== SCO1163 – ER-bound oxygenase mpaB/mpaB'/Rubber oxygenase catalytic domain-containing protein, Streptomyces coelicolor ==

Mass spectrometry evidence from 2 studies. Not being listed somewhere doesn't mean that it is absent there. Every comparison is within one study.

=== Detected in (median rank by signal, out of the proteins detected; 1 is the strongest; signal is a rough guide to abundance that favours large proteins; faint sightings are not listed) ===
cultured cells; no. 750 of 2000 (2 studies, 580 to 930)

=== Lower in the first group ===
strain 2H1A vs wild type — Streptomyces coelicolor colonies grown on SFM agar — 1.5-fold (n=3)
strain 2H1I vs wild type — Streptomyces coelicolor colonies grown on SFM agar — 6.6-fold (n=3)
strain 9H1A vs wild type — Streptomyces coelicolor colonies grown on SFM agar — 5.6-fold (n=3)
strain 9H1B vs wild type — Streptomyces coelicolor colonies grown on SFM agar — 1.5-fold (n=3)